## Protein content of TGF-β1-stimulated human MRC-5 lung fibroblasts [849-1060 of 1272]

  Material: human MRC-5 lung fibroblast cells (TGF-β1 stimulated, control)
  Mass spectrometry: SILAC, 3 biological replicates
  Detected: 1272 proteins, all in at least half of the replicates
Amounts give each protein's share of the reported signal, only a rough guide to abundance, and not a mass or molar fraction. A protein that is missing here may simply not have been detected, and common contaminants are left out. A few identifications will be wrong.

| gene | protein | abundance (ppm) | found in |
| --- | --- | --- | --- |
| PLD3 | 5'-3' exonuclease PLD3 | 45 | 3/3 |
| SARNP | SAP domain-containing ribonucleoprotein | 44 | 2/3 |
| DPP7 | Dipeptidyl peptidase 2 | 44 | 3/3 |
| TARS1 | Threonine--tRNA ligase 1, cytoplasmic | 44 | 3/3 |
| SFXN3 | Sideroflexin-3 | 44 | 3/3 |
| GDF15 | Growth/differentiation factor 15 | 44 | 3/3 |
| DNAJA2 | DnaJ homolog subfamily A member 2 | 43 | 3/3 |
| VASP | Vasodilator-stimulated phosphoprotein | 43 | 3/3 |
| EIF4A2 | Eukaryotic initiation factor 4A-II | 43 | 3/3 |
| LRRC47 | Leucine-rich repeat-containing protein 47 | 43 | 3/3 |
| EIF1AX/EIF1AY | Eukaryotic translation initiation factor 1A, X-chromosomal | 43 | 3/3 |
| ETFA | Electron transfer flavoprotein subunit alpha, mitochondrial | 43 | 3/3 |
| ACBD3 | Golgi resident protein GCP60 | 43 | 3/3 |
| EFEMP1 | EGF-containing fibulin-like extracellular matrix protein 1 | 43 | 3/3 |
| RTRAF | RNA transcription, translation and transport factor protein | 42 | 3/3 |
| TIMP1 | Metalloproteinase inhibitor 1 | 42 | 3/3 |
| PPP2R2A/PPP2R2B/PPP2R2D | Serine/threonine-protein phosphatase 2A 55 kDa regulatory subunit B alpha isoform | 42 | 3/3 |
| AKR1C1/AKR1C3/AKR1C2 | Aldo-keto reductase family 1 member C1 | 42 | 3/3 |
| ATP5PB | ATP synthase peripheral stalk subunit b, mitochondrial | 42 | 3/3 |
| MACF1 | Microtubule-actin cross-linking factor 1, isoforms 1/2/3/4/5 | 42 | 3/3 |
| TMX3 | Protein disulfide-isomerase TMX3 | 41 | 3/3 |
| EIF4B | Eukaryotic translation initiation factor 4B | 41 | 3/3 |
| TBL2 | Transducin beta-like protein 2 | 41 | 3/3 |
| VCAN | Versican core protein | 41 | 3/3 |
| SIAE | Sialate O-acetylesterase | 41 | 3/3 |
| RAB3B | Ras-related protein Rab-3B | 41 | 3/3 |
| GLG1 | Golgi apparatus protein 1 | 41 | 3/3 |
| ATOX1 | Copper transport protein ATOX1 | 40 | 2/3 |
| PBXIP1 | Pre-B-cell leukemia transcription factor-interacting protein 1 | 40 | 3/3 |
| EZR | Ezrin | 40 | 3/3 |
| HNRNPAB | Heterogeneous nuclear ribonucleoprotein A/B | 40 | 3/3 |
| COX4I1 | Cytochrome c oxidase subunit 4 isoform 1, mitochondrial | 40 | 2/3 |
| MAP1A | Microtubule-associated protein 1A | 40 | 3/3 |
| CTPS1 | CTP synthase 1 | 40 | 3/3 |
| ADSS2 | Adenylosuccinate synthetase isozyme 2 | 40 | 2/3 |
| SPZ1 | Spermatogenic leucine zipper protein 1 | 40 | 2/3 |
| TOP1 | DNA topoisomerase 1 | 40 | 3/3 |
| APEX1 | DNA repair nuclease/redox regulator APEX1 | 39 | 3/3 |
| TARDBP | TAR DNA-binding protein 43 | 39 | 3/3 |
| RAB13 | Ras-related protein Rab-13 | 39 | 3/3 |
| MAN2B1 | Lysosomal alpha-mannosidase | 38 | 3/3 |
| PPP1CA | Serine/threonine-protein phosphatase PP1-alpha catalytic subunit | 38 | 3/3 |
| PAICS | Bifunctional phosphoribosylaminoimidazole carboxylase/phosphoribosylaminoimidazole succinocarboxamide synthetase | 38 | 3/3 |
| ATP5PF | ATP synthase peripheral stalk subunit F6, mitochondrial | 38 | 3/3 |
| PLP2 | Proteolipid protein 2 | 38 | 3/3 |
| RECQL | ATP-dependent DNA helicase Q1 | 38 | 3/3 |
| NUDC | Nuclear migration protein nudC | 38 | 3/3 |
| CORO1B | Coronin-1B | 37 | 3/3 |
| UGP2 | UTP--glucose-1-phosphate uridylyltransferase | 37 | 3/3 |
| SSBP1 | Single-stranded DNA-binding protein, mitochondrial | 37 | 3/3 |
| RAB5A | Ras-related protein Rab-5A | 37 | 3/3 |
| HMGN1 | Non-histone chromosomal protein HMG-14 | 37 | 3/3 |
| ASAH1 | Acid ceramidase | 37 | 3/3 |
| NSFL1C | NSFL1 cofactor p47 | 37 | 3/3 |
| SUN1 | SUN domain-containing protein 1 | 37 | 3/3 |
| SACM1L | Phosphatidylinositol-3-phosphatase SAC1 | 37 | 3/3 |
| DDAH2 | Putative hydrolase DDAH2 | 37 | 3/3 |
| FUBP1 | Far upstream element-binding protein 1 | 36 | 2/3 |
| MAP2K2 | Dual specificity mitogen-activated protein kinase kinase 2 | 36 | 3/3 |
| ATP6V0D1 | V-type proton ATPase subunit d 1 | 36 | 3/3 |
| LMO7 | LIM domain only protein 7 | 36 | 3/3 |
| SNRPN/SNRPB | Small nuclear ribonucleoprotein-associated protein N | 36 | 3/3 |
| SCAMP3 | Secretory carrier-associated membrane protein 3 | 36 | 3/3 |
| TM9SF3 | Transmembrane 9 superfamily member 3 | 36 | 3/3 |
| CRK | Adapter molecule crk | 36 | 3/3 |
| MMGT1 | ER membrane protein complex subunit 5 | 36 | 3/3 |
| HNRNPUL1 | Heterogeneous nuclear ribonucleoprotein U-like protein 1 | 35 | 3/3 |
| SGSH | N-sulphoglucosamine sulphohydrolase | 35 | 3/3 |
| SRSF7 | Serine/arginine-rich splicing factor 7 | 35 | 3/3 |
| MDN1 | Midasin | 35 | 2/3 |
| JPT1 | Jupiter microtubule associated homolog 1 | 35 | 3/3 |
| ACSL4 | Long-chain-fatty-acid--CoA ligase 4 | 35 | 3/3 |
| CSNK2A3/CSNK2A1 | Casein kinase II subunit alpha 3 | 34 | 3/3 |
| STAT1 | Signal transducer and activator of transcription 1-alpha/beta | 34 | 3/3 |
| OAT | Ornithine aminotransferase, mitochondrial | 34 | 3/3 |
| PSMD4 | 26S proteasome non-ATPase regulatory subunit 4 | 34 | 3/3 |
| ACSL3 | Fatty acid CoA ligase Acsl3 | 34 | 3/3 |
| ACOT7 | Cytosolic acyl coenzyme A thioester hydrolase | 34 | 3/3 |
| MOGS | Mannosyl-oligosaccharide glucosidase | 34 | 3/3 |
| CKB | Creatine kinase B-type | 34 | 3/3 |
| NUP93 | Nuclear pore complex protein Nup93 | 33 | 3/3 |
| SKP1 | S-phase kinase-associated protein 1 | 33 | 3/3 |
| SQSTM1 | Sequestosome-1 | 33 | 3/3 |
| BLVRA | Biliverdin reductase A | 33 | 3/3 |
| H1-0 | Histone H1.0 | 33 | 3/3 |
| CHCHD3 | MICOS complex subunit MIC19 | 33 | 3/3 |
| ACTR1A | Alpha-centractin | 33 | 3/3 |
| DPP3 | Dipeptidyl peptidase 3 | 33 | 3/3 |
| RFTN1 | Raftlin | 33 | 3/3 |
| CAP2 | Adenylyl cyclase-associated protein 2 | 33 | 3/3 |
| PLBD2 | Putative phospholipase B-like 2 | 32 | 3/3 |
| EIF3D | Eukaryotic translation initiation factor 3 subunit D | 32 | 2/3 |
| IFI16 | Gamma-interferon-inducible protein 16 | 32 | 3/3 |
| GNA13 | Guanine nucleotide-binding protein subunit alpha-13 | 32 | 3/3 |
| LEMD2 | LEM domain-containing protein 2 | 32 | 3/3 |
| FAM3C | Protein FAM3C | 32 | 3/3 |
| GYG1 | Glycogenin-1 | 32 | 3/3 |
| NOP58 | Nucleolar protein 58 | 32 | 3/3 |
| NOMO1/NOMO3/NOMO2 | BOS complex subunit NOMO1 | 32 | 3/3 |
| LRPPRC | Leucine-rich PPR motif-containing protein, mitochondrial | 32 | 3/3 |
| COPS3 | COP9 signalosome complex subunit 3 | 32 | 3/3 |
| AHSA1 | Activator of 90 kDa heat shock protein ATPase homolog 1 | 31 | 3/3 |
| AGA | N(4)-(beta-N-acetylglucosaminyl)-L-asparaginase | 31 | 3/3 |
| RPS29 | Small ribosomal subunit protein uS14 | 31 | 3/3 |
| KARS1 | Lysine--tRNA ligase | 31 | 2/3 |
| ME1 | NADP-dependent malic enzyme | 31 | 3/3 |
| PRSS23 | Serine protease 23 | 31 | 2/3 |
| SYNPO | Synaptopodin | 31 | 3/3 |
| GNAS | Guanine nucleotide-binding protein G(s) subunit alpha isoforms short | 31 | 3/3 |
| PEPD | Xaa-Pro dipeptidase | 31 | 3/3 |
| RAB1B/RAB1C | Ras-related protein Rab-1B | 31 | 3/3 |
| AK2 | Adenylate kinase 2, mitochondrial | 31 | 3/3 |
| CCDC50 | Coiled-coil domain-containing protein 50 | 30 | 3/3 |
| CS | Citrate synthase, mitochondrial | 30 | 3/3 |
| ANP32A | Acidic leucine-rich nuclear phosphoprotein 32 family member A | 30 | 2/3 |
| DHRS7 | Dehydrogenase/reductase SDR family member 7 | 30 | 3/3 |
| HACD3 | Very-long-chain (3R)-3-hydroxyacyl-CoA dehydratase 3 | 30 | 2/3 |
| SNRPD1 | Small nuclear ribonucleoprotein Sm D1 | 30 | 3/3 |
| CD276 | CD276 antigen | 30 | 2/3 |
| CYCS | Cytochrome c | 30 | 3/3 |
| ATP6V1E1 | V-type proton ATPase subunit E 1 | 30 | 3/3 |
| UBAP2L | Ubiquitin-associated protein 2-like | 30 | 3/3 |
| HSD17B12 | Very-long-chain 3-oxoacyl-CoA reductase | 29 | 3/3 |
| ANXA7 | Annexin A7 | 29 | 3/3 |
| CD9 | CD9 antigen | 29 | 3/3 |
| SF3B3 | Splicing factor 3B subunit 3 | 29 | 3/3 |
| SPATS2L | SPATS2-like protein | 29 | 3/3 |
| SFXN1 | Sideroflexin-1 | 28 | 2/3 |
| STMN1 | Stathmin | 28 | 3/3 |
| SLC16A3 | Monocarboxylate transporter 4 | 28 | 3/3 |
| PDCD6 | Programmed cell death protein 6 | 28 | 3/3 |
| LRRFIP1 | Leucine-rich repeat flightless-interacting protein 1 | 28 | 3/3 |
| SLC39A7 | Zinc transporter SLC39A7 | 28 | 3/3 |
| SLC1A5 | Neutral amino acid transporter B(0) | 28 | 2/3 |
| CYB5B | Cytochrome b5 type B | 28 | 3/3 |
| RAB8B | Ras-related protein Rab-8B | 28 | 3/3 |
| ACAT1 | Acetyl-CoA acetyltransferase, mitochondrial | 28 | 3/3 |
| CLTB | Clathrin light chain B | 27 | 3/3 |
| THOP1 | Thimet oligopeptidase | 27 | 3/3 |
| APOL2 | Apolipoprotein L2 | 27 | 3/3 |
| XPO1 | Exportin-1 | 27 | 3/3 |
| PSMB4 | Proteasome subunit beta type-4 | 27 | 3/3 |
| TRA2B | Transformer-2 protein homolog beta | 27 | 3/3 |
| EIF1/EIF1B | Eukaryotic translation initiation factor 1 | 27 | 3/3 |
| YBX3 | Y-box-binding protein 3 | 27 | 3/3 |
| SUB1 | Activated RNA polymerase II transcriptional coactivator p15 | 27 | 3/3 |
| GMFB/GMFG | Glia maturation factor beta | 27 | 2/3 |
| MCFD2 | Multiple coagulation factor deficiency protein 2 | 27 | 2/3 |
| QARS1 | Glutamine--tRNA ligase | 27 | 3/3 |
| SDHA | Succinate dehydrogenase [ubiquinone] flavoprotein subunit, mitochondrial | 27 | 3/3 |
| PPP5C | Serine/threonine-protein phosphatase 5 | 27 | 2/3 |
| ITGB5 | Integrin beta-5 | 26 | 3/3 |
| BOLA2 | BolA-like protein 2 | 26 | 3/3 |
| SELENOF | Selenoprotein F | 26 | 2/3 |
| CYFIP1/CYFIP2 | Cytoplasmic FMR1-interacting protein 1 | 26 | 3/3 |
| EIF3E | Eukaryotic translation initiation factor 3 subunit E | 26 | 3/3 |
| THRAP3 | Thyroid hormone receptor-associated protein 3 | 26 | 3/3 |
| NXN | Nucleoredoxin | 26 | 3/3 |
| LONP1 | Lon protease homolog, mitochondrial | 26 | 3/3 |
| PSMD13 | 26S proteasome non-ATPase regulatory subunit 13 | 26 | 3/3 |
| KPNA4 | Importin subunit alpha-3 | 26 | 3/3 |
| ACP1 | Low molecular weight phosphotyrosine protein phosphatase | 26 | 3/3 |
| NOP56 | Nucleolar protein 56 | 26 | 3/3 |
| NPC2 | NPC intracellular cholesterol transporter 2 | 26 | 3/3 |
| PPP3CA | Protein phosphatase 3 catalytic subunit alpha | 25 | 2/3 |
| DNM2 | Dynamin-2 | 25 | 2/3 |
| FAM120A | Constitutive coactivator of PPAR-gamma-like protein 1 | 25 | 3/3 |
| HNRNPDL | Heterogeneous nuclear ribonucleoprotein D-like | 25 | 3/3 |
| CYBRD1 | Plasma membrane ascorbate-dependent reductase CYBRD1 | 25 | 2/3 |
| EDIL3 | EGF-like repeat and discoidin I-like domain-containing protein 3 | 25 | 3/3 |
| MECP2 | Methyl-CpG-binding protein 2 | 25 | 2/3 |
| EIF5B | Eukaryotic translation initiation factor 5B | 24 | 3/3 |
| NAMPT | Nicotinamide phosphoribosyltransferase | 24 | 2/3 |
| MBNL1 | Muscleblind-like protein 1 | 24 | 2/3 |
| TPR | Nucleoprotein TPR | 24 | 3/3 |
| PDHA1 | Pyruvate dehydrogenase E1 component subunit alpha, somatic form, mitochondrial | 24 | 3/3 |
| CLIP2 | CAP-Gly domain-containing linker protein 2 | 24 | 3/3 |
| GORASP2 | Golgi reassembly-stacking protein 2 | 24 | 3/3 |
| BZW1 | eIF5-mimic protein 2 | 24 | 3/3 |
| CPQ | Carboxypeptidase Q | 23 | 3/3 |
| MEST | Mesoderm-specific transcript homolog protein | 23 | 3/3 |
| PSMD7 | 26S proteasome non-ATPase regulatory subunit 7 | 23 | 3/3 |
| LGALS3BP | Galectin-3-binding protein | 23 | 3/3 |
| PITPNB | Phosphatidylinositol transfer protein beta isoform | 23 | 3/3 |
| FKBP2 | Peptidyl-prolyl cis-trans isomerase FKBP2 | 23 | 2/3 |
| DDX5 | Probable ATP-dependent RNA helicase DDX5 | 23 | 2/3 |
| ZMPSTE24 | CAAX prenyl protease 1 homolog | 22 | 3/3 |
| BAG3 | BAG family molecular chaperone regulator 3 | 22 | 3/3 |
| COX5A | Cytochrome c oxidase subunit 5A, mitochondrial | 22 | 2/3 |
| RAB18 | Ras-related protein Rab-18 | 22 | 3/3 |
| PYCR1 | Pyrroline-5-carboxylate reductase 1, mitochondrial | 22 | 2/3 |
| DNPH1 | 5-hydroxymethyl-dUMP N-hydrolase | 22 | 3/3 |
| MMP14 | Matrix metalloproteinase-14 | 22 | 3/3 |
| USP9X/USP9Y | Ubiquitin carboxyl-terminal hydrolase 9X | 22 | 3/3 |
| POR | NADPH--cytochrome P450 reductase | 22 | 3/3 |
| HUWE1 | E3 ubiquitin-protein ligase HUWE1 | 22 | 2/3 |
| LPAR1 | Lysophosphatidic acid receptor 1 | 22 | 2/3 |
| NSDHL | Sterol-4-alpha-carboxylate 3-dehydrogenase, decarboxylating | 22 | 2/3 |
| COX6B1 | Cytochrome c oxidase subunit 6B1 | 22 | 2/3 |
| PTPN11 | Tyrosine-protein phosphatase non-receptor type 11 | 22 | 3/3 |
| PSMD5 | 26S proteasome non-ATPase regulatory subunit 5 | 21 | 2/3 |
| COLGALT1 | Procollagen galactosyltransferase 1 | 21 | 3/3 |
| CEP170 | Centrosomal protein of 170 kDa | 21 | 3/3 |
| ATP5MF | ATP synthase F(0) complex subunit f, mitochondrial | 21 | 3/3 |
| LAMTOR5 | Ragulator complex protein LAMTOR5 | 21 | 3/3 |
| NUCB1 | Nucleobindin-1 | 21 | 2/3 |
| ELOVL1 | Very long chain fatty acid elongase 1 | 21 | 3/3 |
| DDX19A/DDX19B | ATP-dependent RNA helicase DDX19A | 21 | 3/3 |
| EIF4E | Eukaryotic translation initiation factor 4E | 21 | 3/3 |
| STRAP | Serine-threonine kinase receptor-associated protein | 21 | 3/3 |
| COPS4 | COP9 signalosome complex subunit 4 | 20 | 3/3 |
| CD99 | CD99 antigen | 20 | 3/3 |